## SPTAN1 Spectrin alpha, non-erythrocytic 1 in Sus scrofa

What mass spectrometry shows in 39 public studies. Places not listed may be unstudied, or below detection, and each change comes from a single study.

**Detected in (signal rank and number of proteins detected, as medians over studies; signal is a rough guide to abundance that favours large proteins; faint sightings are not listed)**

- cerebral cortex: rank 8 of 4600 (1 study)
- endometrium: rank 10 of 5100 (1 study)
- caudate nucleus: rank 12 of 5100 (1 study)
- cerebral cortex: rank 2 of 44 (1 study)
- left atrium: rank 27 of 5200 (1 study)
- glomerulus: rank 14 of 1400 (1 study)
- right atrium: rank 28 of 5200 (1 study)
- heart: rank 15 of 1400 (1 study)
- lung lower lobe: rank 24 of 3200 (1 study)
- airway leukocytes: rank 21 of 2400 (1 study)
- kidney: rank 25 of 3300 (1 study)
- lung upper lobe: rank 27 of 2900 (1 study)
- anterior pituitary cells: rank 42 of 6400 (1 study)
- right ventricle: rank 45 of 5000 (1 study)
- left ventricle: rank 51 of 5000 (1 study)
- peripheral blood mononuclear cells: rank 46 of 2800 (1 study)
- lung: rank 86 of 4200 (2 studies, 13 to 160)
- lung: rank 97 of 4600 (1 study)
- granulosa cells: rank 96 of 3700 (2 studies, 44 to 150)
- breast: rank 76 of 2200 (1 study)
- vocal fold: rank 80 of 1600 (1 study)
- small intestine submucosa: rank 78 of 1300 (1 study)
- heart left ventricle: rank 110 of 2400 (2 studies, 51 to 170)
- bladder urothelium: rank 61 of 490 (1 study)
- jejunum: rank 100 of 1300 (1 study)
- cecum: rank 170 of 3500 (1 study)
- longissimus dorsi muscle: rank 220 of 5100 (1 study)
- jejunum (Sus scrofa domesticus with Porcine epidemic diarrhea virus): rank 120 of 1300 (1 study)
- pancreatic ductal organoids: rank 420 of 8300 (1 study)
- ileum: rank 310 of 3300 (1 study)
- proximal colon: rank 340 of 3500 (1 study)
- pancreas: rank 480 of 6500 (2 studies, 390 to 560)
- distal colon: rank 360 of 3200 (1 study)
- jejunum: rank 390 of 3500 (1 study)
- liver: rank 410 of 3700 (2 studies, 210 to 610)
- duodenum: rank 400 of 3500 (1 study)
- heart: rank 380 of 2400 (1 study)
- pituitary gland: rank 680 of 6400 (1 study)
- stomach pylorus: rank 520 of 3000 (1 study)
- fermented sausage (Sus scrofa with Lactococcus lactis): rank 420 of 1900 (1 study)
- skeletal muscle: rank 470 of 1900 (2 studies, 320 to 620)
- stomach fundus: rank 540 of 2400 (1 study)
- skeletal muscle: rank 420 of 780 (1 study)
- oocytes: rank 790 of 1700 (1 study)
- IPEC-J2 cells (Sus scrofa with Salmonella enterica): rank 1400 of 2100 (1 study)

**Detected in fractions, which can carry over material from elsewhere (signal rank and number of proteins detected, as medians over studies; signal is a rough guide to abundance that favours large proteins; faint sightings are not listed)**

- heart, extracellular matrix: rank 35 of 530 (1 study)
- liver, microsomes: rank 83 of 1600 (1 study)
- breast, decellularized extracellular matrix: rank 94 of 1300 (1 study)
- kidney, cytosol: rank 240 of 1600 (1 study)
- gastric parietal cells, stimulation-associated vesicles: rank 430 of 2400 (1 study)
- gastric parietal cells, tubulovesicles: rank 680 of 2400 (1 study)

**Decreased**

- mycotoxin diet plus antioxidants vs standard diet, in cytosolic fraction of kidney from weaned piglets: 1.5× (n=4)
- 6 months vs 0 months old, large-body Lijiang pigs, in longissimus dorsi muscle of large-body Lijiang pigs: 3× (n=3)
- 6 months vs 0 months old, small-body Lijiang pigs, in longissimus dorsi muscle of small-body Lijiang pigs: 2× (n=3)